# Danio rerio UBA domain containing 1 (ubac1) [ENSDARP00000077775]

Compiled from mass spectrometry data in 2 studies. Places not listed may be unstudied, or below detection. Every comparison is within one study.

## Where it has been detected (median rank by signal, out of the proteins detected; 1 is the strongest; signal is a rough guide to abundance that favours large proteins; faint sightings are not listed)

ventricle: rank 2800 of 5000 (1 study)
atrium: rank 3000 of 5300 (1 study)
larval trunk: rank 4500 of 6800 (1 study)